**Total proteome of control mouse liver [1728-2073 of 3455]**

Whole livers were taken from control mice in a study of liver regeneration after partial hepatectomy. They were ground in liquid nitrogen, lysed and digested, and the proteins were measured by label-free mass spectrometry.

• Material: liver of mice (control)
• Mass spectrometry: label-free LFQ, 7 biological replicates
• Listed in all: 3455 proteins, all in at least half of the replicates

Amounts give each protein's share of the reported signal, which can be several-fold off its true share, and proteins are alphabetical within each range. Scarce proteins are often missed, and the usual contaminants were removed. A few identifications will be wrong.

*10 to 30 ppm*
• Aacs – Acetoacetyl-CoA synthetase
• Abcb4 – Phosphatidylcholine translocator ABCB4
• Abcf2 – ATP-binding cassette sub-family F member 2
• Abracl – Costars family protein ABRACL
• Acin1 – Apoptotic chromatin condensation inducer in the nucleus
• Acot4 – Peroxisomal succinyl-coenzyme A thioesterase
• Acp5 – Tartrate-resistant acid phosphatase type 5
• Acss3 – Acyl-CoA synthetase short-chain family member 3, mitochondrial
• Agpat3 – 1-acyl-sn-glycerol-3-phosphate acyltransferase gamma
• Aimp2 – Aminoacyl tRNA synthase complex-interacting multifunctional protein 2
• Akap1 – A-kinase anchor protein 1, mitochondrial
• Alg5 – Dolichyl-phosphate beta-glucosyltransferase
• Anxa1 – Annexin A1
• Ap1m1 – AP-1 complex subunit mu-1
• Ap3d1 – AP-3 complex subunit delta-1
• Apcs – Serum amyloid P-component
• Api5 – Apoptosis inhibitor 5
• Apoa5 – Apolipoprotein A-V
• Apoc1 – Apolipoprotein C-I
• Apoc3 – Apolipoprotein C-III
• Aqp1 – Aquaporin-1
• Armc1 – Armadillo repeat-containing protein 1
• Atp6v1h – V-type proton ATPase subunit H
• Atxn2 – Ataxin-2
• Atxn2l – Ataxin 2-like
• Azgp1 – Zinc-alpha-2-glycoprotein
• Bst2 – Bone marrow stromal antigen 2
• C5 – Complement C5
• Ca1 – Carbonic anhydrase 1
• Capn1 – Calpain-1 catalytic subunit
• Ccdc25 – Coiled-coil domain-containing protein 25
• Cd2ap – CD2-associated protein
• Cd302 – CD302 antigen
• Cd38 – ADP-ribosyl cyclase/cyclic ADP-ribose hydrolase 1
• Cdc42bpb – Serine/threonine-protein kinase MRCK beta
• Cenpf – LEK1
• Chd4 – Chromodomain-helicase-DNA-binding protein 4
• Chp1 – Calcineurin B homologous protein 1
• Ciapin1 – Anamorsin
• Cisd2 – CDGSH iron-sulfur domain-containing protein 2
• Copg2 – Coatomer subunit gamma-2
• Cops5 – COP9 signalosome complex subunit 5
• Cops7a – COP9 signalosome complex subunit 7a
• Coq7 – NADPH-dependent 3-demethoxyubiquinone 3-hydroxylase, mitochondrial
• Coro7 – Coronin-7
• Cox20 – Cytochrome c oxidase assembly protein COX20, mitochondrial
• Creld1 – Protein disulfide isomerase Creld1
• Crip1 – Cysteine-rich protein 1
• Crk – Adapter molecule crk
• Cryzl2 – Quinone oxidoreductase-like protein 2
• Ctsf – Cathepsin F
• Ctsl – Procathepsin L
• Cul1 – Cullin-1
• Cul2 – Cullin-2
• Cul3 – Cullin-3
• Cul4a – Cullin-4A
• Cyfip1 – Cytoplasmic FMR1-interacting protein 1
• Cyp2c39 – Cytochrome P450 2C39
• Cyp4f15 – Cyp4f15 protein
• Dad1 – Dolichyl-diphosphooligosaccharide--protein glycosyltransferase subunit DAD1
• Dap3 – Small ribosomal subunit protein mS29
• Dcaf11 – DDB1- and CUL4-associated factor 11
• Ddx21 – Nucleolar RNA helicase 2
• Ddx39a – ATP-dependent RNA helicase DDX39A
• Ddx6 – Probable ATP-dependent RNA helicase DDX6
• Derl1 – Derlin-1
• Dhrs11 – Dehydrogenase/reductase SDR family member 11
• Dhrs7b – Dehydrogenase/reductase SDR family member 7B
• Dhx15 – ATP-dependent RNA helicase DHX15
• Dlg1 – Disks large homolog 1
• Dpm1 – Dolichol-phosphate mannosyltransferase subunit 1
• Drg1 – Developmentally-regulated GTP-binding protein 1
• Dsc2 – Desmocollin-2
• Dsg2 – Desmoglein-2
• Dync1li1 – Cytoplasmic dynein 1 light intermediate chain 1
• Dynlrb1 – Dynein light chain roadblock-type 1
• Ece1 – Endothelin-converting enzyme 1
• Eef1e1 – Eukaryotic translation elongation factor 1 epsilon-1
• Efcab3 – EF-hand calcium binding domain 3
• Efhd2 – EF-hand domain-containing protein D2
• Eftud2 – 116 kDa U5 small nuclear ribonucleoprotein component
• Eif2b4 – Translation initiation factor eIF2B subunit delta
• Emc1 – ER membrane protein complex subunit 1
• Enpp3 – Ectonucleotide pyrophosphatase/phosphodiesterase family member 3
• Eps15 – Epidermal growth factor receptor substrate 15
• Erc1 – ELKS/Rab6-interacting/CAST family member 1
• Erg28 – Ergosterol biosynthetic protein 28 homolog
• Evi5 – Ecotropic viral integration site 5 protein
• Fads1 – Acyl-CoA (8-3)-desaturase
• Fbxo6 – F-box only protein 6
• Flad1 – FAD synthase
• Flot2 – Flotillin-2
• Fn3k – Fructosamine-3-kinase
• Fn3krp – Ketosamine-3-kinase
• Fubp1 – Far upstream element-binding protein 1
• Fuom – Fucose mutarotase
• Fxn – Frataxin, mitochondrial
• gag – Gag protein
• Galt – Galactose-1-phosphate uridylyltransferase
• Gas2 – Growth arrest-specific protein 2
• Gbf1 – Golgi-specific brefeldin A-resistance guanine nucleotide exchange factor 1
• Gch1 – GTP cyclohydrolase 1
• Gfpt1 – Glutamine--fructose-6-phosphate aminotransferase [isomerizing] 1
• Ggact – Gamma-glutamylaminecyclotransferase
• Glg1 – Golgi apparatus protein 1
• Gm2a – Ganglioside GM2 activator
• Gmfb – Glia maturation factor beta
• Gnas – Guanine nucleotide-binding protein G(s) subunit alpha isoforms short
• Golgb1 – Golgin B1
• Gosr2 – Golgi SNAP receptor complex member 2
• Gstm4 – Glutathione S-transferase Mu 4
• Guk1 – Guanylate kinase
• Gvin1 – Interferon-induced very large GTPase 1
• H1-5 – Histone H1.5
• H2az2/H2az1 – Histone H2A.V
• Habp4 – Intracellular hyaluronan-binding protein 4
• Hdac1 – Histone deacetylase 1
• Hectd3 – E3 ubiquitin-protein ligase HECTD3
• Hip1r – Huntingtin-interacting protein 1-related protein
• Hist1h2ap/Hist1h2ao/Hist1h2an/… – Histone H2A type 1-P
• Hmox2 – Heme oxygenase 2
• Hnmt – Histamine N-methyltransferase
• Hnrnph1 – Heterogeneous nuclear ribonucleoprotein H
• Hnrnpll – Heterogeneous nuclear ribonucleoprotein L-like
• Hnrnpr – Heterogeneous nuclear ribonucleoprotein Q
• Hp1bp3 – Heterochromatin protein 1-binding protein 3
• Hsd17b6 – 17-beta-hydroxysteroid dehydrogenase type 6
• Hspa13 – Heat shock 70 kDa protein 13
• Hspa1l – Heat shock 70 kDa protein 1-like
• Hspb8 – Heat shock protein beta-8
• Hspg2 – Basement membrane-specific heparan sulfate proteoglycan core protein
• Icam1 – Intercellular adhesion molecule 1
• Idnk – Probable gluconokinase
• Ifi35 – Interferon-induced 35 kDa protein homolog
• Ifitm3 – Interferon-induced transmembrane protein 3
• Igbp1 – Immunoglobulin-binding protein 1
• Ighg1 – Ig gamma-1 chain C region secreted form
• Ighg2c – Ig gamma-2A chain C region secreted form
• Igtp – Immunity-related GTPase family M protein 3
• Iigp1b – LOC435565 protein
• Iigp1c – Interferon inducible GTPase 1C
• Inf2 – Inverted formin-2
• Inhca – Inhibitor of carbonic anhydrase
• Iqgap1 – Ras GTPase-activating-like protein IQGAP1
• Iscu – Iron-sulfur cluster assembly enzyme ISCU
• Isg15 – Ubiquitin-like protein ISG15
• Itih1 – Inter-alpha-trypsin inhibitor heavy chain H1
• Itpa – Inosine triphosphate pyrophosphatase
• Klc4 – Kinesin light chain 4
• Kpna3 – Importin subunit alpha-4
• Larp4b – La-related protein 4B
• Lcn2 – Neutrophil gelatinase-associated lipocalin
• Lgals3bp – Galectin-3-binding protein
• Lims1 – LIM and senescent cell antigen-like-containing domain protein 1
• Lipa – Lysosomal acid lipase/cholesteryl ester hydrolase
• Lmf1 – Lipase maturation factor 1
• Lmf2 – Lipase maturation factor 2
• Lrrc47 – Leucine-rich repeat-containing protein 47
• Lsr – Lipolysis-stimulated lipoprotein receptor
• Lss – Lanosterol synthase
• Luc7l2 – Putative RNA-binding protein Luc7-like 2
• Lyz2 – Lysozyme C-2
• M6pr – Cation-dependent mannose-6-phosphate receptor
• Magt1 – Dolichyl-diphosphooligosaccharide--protein glycosyltransferase subunit MAGT1
• Man2b1 – Lysosomal alpha-mannosidase
• Mapk1 – Mitogen-activated protein kinase 1
• Marcks – Myristoylated alanine-rich C-kinase substrate
• Mat2a – S-adenosylmethionine synthase isoform type-2
• Mbl2 – Mannose-binding protein C
• Mbnl1 – Muscleblind-like protein 1
• Mcat – Malonyl-CoA-acyl carrier protein transacylase, mitochondrial
• Mmab – Corrinoid adenosyltransferase MMAB
• Mrpl1 – Large ribosomal subunit protein uL1m
• Mrpl10 – Large ribosomal subunit protein uL10m
• Mrpl15 – Large ribosomal subunit protein uL15m
• Mrpl3 – Large ribosomal subunit protein uL3m
• Mrpl40 – Large ribosomal subunit protein mL40
• Mrpl53 – Large ribosomal subunit protein mL53
• Mrps22 – Small ribosomal subunit protein mS22
• Mrps27 – Small ribosomal subunit protein mS27
• Mrps31 – Small ribosomal subunit protein mS31
• Mrps34 – Small ribosomal subunit protein mS34
• Mrps35 – Small ribosomal subunit protein mS35
• Mrps7 – Small ribosomal subunit protein uS7m
• Mrrf – Ribosome-recycling factor, mitochondrial
• Mta2 – Metastasis-associated protein MTA2
• Mtrex – Exosome RNA helicase MTR4
• Mtx2 – Metaxin-2
• Mvd – Diphosphomevalonate decarboxylase
• Mycbp – c-Myc-binding protein
• Myh11 – Myosin-11
• Myo18a – Unconventional myosin-XVIIIa
• Myo6 – Unconventional myosin-VI
• Naa15 – N-alpha-acetyltransferase 15, NatA auxiliary subunit
• Nags – N-acetylglutamate synthase, mitochondrial
• Ndufaf2 – NADH dehydrogenase [ubiquinone] 1 alpha subcomplex assembly factor 2
• Ndufv3 – NADH:ubiquinone oxidoreductase core subunit V3
• Ngp – Neutrophilic granule protein
• Ninj1 – Ninjurin-1
• Nmi – N-myc-interactor
• Nt5c – 5'(3')-deoxyribonucleotidase, cytosolic type
• Nub1 – NEDD8 ultimate buster 1
• Nudt4/Nudt11/Nudt10 – Diphosphoinositol polyphosphate phosphohydrolase 2
• Numb – Protein numb homolog
• Ociad2 – OCIA domain-containing protein 2
• Odr4 – Protein odr-4 homolog
• Os9 – Protein OS-9
• Pafah1b1 – Platelet-activating factor acetylhydrolase IB subunit beta
• Pafah1b2 – Platelet-activating factor acetylhydrolase IB subunit alpha2
• Pak2 – Serine/threonine-protein kinase PAK 2
• Palld – Palladin
• Pam16 – Mitochondrial import inner membrane translocase subunit TIM16
• Parp9 – Protein mono-ADP-ribosyltransferase PARP9
• Pcbd2 – Pterin-4-alpha-carbinolamine dehydratase 2
• Pcmt1 – Protein-L-isoaspartate(D-aspartate) O-methyltransferase
• Pctp – Phosphatidylcholine transfer protein
• Pcyt1a – Choline-phosphate cytidylyltransferase A
• Pdcd5 – Programmed cell death protein 5
• Pex5 – Peroxisomal targeting signal 1 receptor
• Pfas – Phosphoribosylformylglycinamidine synthase
• Pgp – Glycerol-3-phosphate phosphatase
• Pik3ap1 – Phosphoinositide 3-kinase adapter protein 1
• Pitpna – Phosphatidylinositol transfer protein alpha isoform
• Pkp2 – Plakophilin-2
• Plxnb2 – Plexin-B2
• Pnpt1 – Polyribonucleotide nucleotidyltransferase 1, mitochondrial
• Ppcs – Phosphopantothenate--cysteine ligase
• Ppp1r7 – Protein phosphatase 1 regulatory subunit 7
• Prelp – Prolargin
• Prkaa2 – 5'-AMP-activated protein kinase catalytic subunit alpha-2
• Prkaca/Prkacb – cAMP-dependent protein kinase catalytic subunit alpha
• Prrc1 – Protein PRRC1
• Psap – Prosaposin
• Ptpn11 – Tyrosine-protein phosphatase non-receptor type 11
• Pxmp4 – Peroxisomal membrane protein 4
• Pxn – Paxillin
• Pym1 – Partner of Y14 and mago
• Q8VE95 – UPF0598 protein C8orf82 homolog
• Rab21 – Ras-related protein Rab-21
• Rab5b – Ras-related protein Rab-5B
• Rab8a – Ras-related protein Rab-8A
• Raly – RNA-binding protein Raly
• Rangap1 – Ran GTPase-activating protein 1
• Rap1b – Ras-related protein Rap-1b
• Rbbp7 – Histone-binding protein RBBP7
• Rbm25 – RNA-binding protein 25
• Rbm39 – RNA-binding protein 39
• Rdh16 – Retinol dehydrogenase 16
• Reep5 – Receptor expression-enhancing protein
• Rexo2 – Oligoribonuclease, mitochondrial
• Rpe – Ribulose-phosphate 3-epimerase
• Rtn3 – Reticulon-3
• Rtn4 – Reticulon-4
• Rtn4ip1 – NAD(P)H oxidoreductase RTN4IP1, mitochondrial
• Rttn – Rotatin
• Ruvbl2 – RuvB-like 2
• S100a11 – Protein S100-A11
• S100a8 – Protein S100-A8
• Sbds – Ribosome maturation protein SBDS
• Scamp3 – Secretory carrier-associated membrane protein 3
• Sdhd – Succinate dehydrogenase [ubiquinone] cytochrome b small subunit, mitochondrial
• Sel1l – Protein sel-1 homolog 1
• Selenof – Selenoprotein F
• Sepsecs – O-phosphoseryl-tRNA(Sec) selenium transferase
• Serpina3n – Serine protease inhibitor A3N
• Serpinb6 – Serpin B6
• Serpinh1 – Serpin H1
• Sf3a3 – Splicing factor 3A subunit 3
• Sf3b3 – Splicing factor 3B subunit 3
• Sigmar1 – Sigma non-opioid intracellular receptor 1
• Slc1a2 – Excitatory amino acid transporter 2
• Slc25a45 – Solute carrier family 25 member 45
• Slc38a4 – Sodium-coupled neutral amino acid transporter 4
• Slco2b1 – Solute carrier organic anion transporter family member 2B1
• Snap47 – Synaptosomal-associated protein 47
• Snrpc – U1 small nuclear ribonucleoprotein C
• Snrpg – Small nuclear ribonucleoprotein G
• Snx1 – Sorting nexin-1
• Snx6 – Sorting nexin-6
• Snx9 – Sorting nexin-9
• Soat2 – Sterol O-acyltransferase 2
• Sorbs1 – Sorbin and SH3 domain-containing protein 1
• Spcs3 – Signal peptidase complex subunit 3
• Spryd4 – SPRY domain-containing protein 4
• Spta1 – Spectrin alpha chain, erythrocytic 1
• Sra1 – Steroid receptor RNA activator 1
• Srp14 – Signal recognition particle 14 kDa protein
• Srrt – Serrate RNA effector molecule homolog
• Srsf5 – Serine/arginine-rich splicing factor 5
• Stard5 – StAR-related lipid transfer protein 5
• Stau1 – Double-stranded RNA-binding protein Staufen homolog 1
• Stim1 – Stromal interaction molecule 1
• Sts – Steryl-sulfatase
• Stx12 – Syntaxin-12
• Sult1b1 – Sulfotransferase 1B1
• Sult3a1 – Amine sulfotransferase
• Syap1 – Synapse-associated protein 1
• Tango2 – Transport and Golgi organization 2 homolog
• Taok3 – Serine/threonine-protein kinase TAO3
• Tbcb – Tubulin-folding cofactor B
• Tcea1 – Transcription elongation factor A protein 1
• Tfr2 – Transferrin receptor protein 2
• Thrsp – Thyroid hormone-inducible hepatic protein
• Timm10 – Mitochondrial import inner membrane translocase subunit Tim10
• Timm8a1 – Mitochondrial import inner membrane translocase subunit Tim8 A
• Tjp2 – Tight junction protein 2
• Tln2 – Talin-2
• Tm9sf4 – Transmembrane 9 superfamily member 4
• Tmbim6 – Bax inhibitor 1
• Tmco1 – Calcium load-activated calcium channel
• Tmed4 – Transmembrane emp24 domain-containing protein 4
• Tmed5 – Transmembrane emp24 domain-containing protein 5
• Tmem120a – Transmembrane protein 120A
• Tmem33 – Transmembrane protein 33
• Tmprss13 – Transmembrane protease serine 13
• Tmx1 – Thioredoxin-related transmembrane protein 1
• Tnks1bp1 – 182 kDa tankyrase-1-binding protein
• Tnpo1 – Transportin-1
• Tns1 – Tensin-1
• Tomm22 – Mitochondrial import receptor subunit TOM22 homolog
• Tomm40 – Mitochondrial import receptor subunit TOM40 homolog
• Tpd52 – Tumor protein D52
• Tram1 – Translocating chain-associated membrane protein 1
• Tsg101 – Tumor susceptibility gene 101 protein
• Tsn – Translin
• Txndc12 – Thioredoxin domain-containing protein 12
• U2af1/U2af1l4 – Splicing factor U2AF 35 kDa subunit
• U2af2 – Splicing factor U2AF 65 kDa subunit
• U2surp – U2 snRNP-associated SURP motif-containing protein
• Uba5 – Ubiquitin-like modifier-activating enzyme 5
• Ube2k – Ubiquitin-conjugating enzyme E2 K
• Ube2v2 – Ubiquitin-conjugating enzyme E2 variant 2
• Ubxn4 – UBX domain-containing protein 4
• Uchl5 – Ubiquitin carboxyl-terminal hydrolase isozyme L5
• Ugt1a2/Ugt1a7 – UDP-glucuronosyltransferase 1-2
• Usp15 – Ubiquitin carboxyl-terminal hydrolase 15
• Usp4 – Ubiquitin carboxyl-terminal hydrolase 4
• Utrn – Utrophin
• Vps13c – Intermembrane lipid transfer protein VPS13C
• Vps26a – Vacuolar protein sorting-associated protein 26A
• Vps4b – Vacuolar protein sorting-associated protein 4B
• Wbp2 – WW domain-binding protein 2
• Xpnpep1 – Xaa-Pro aminopeptidase 1
• Ythdf3 – YTH domain-containing family protein 3
• Zc3h6 – Zinc finger CCCH domain-containing protein 6
• Zyx – Zyxin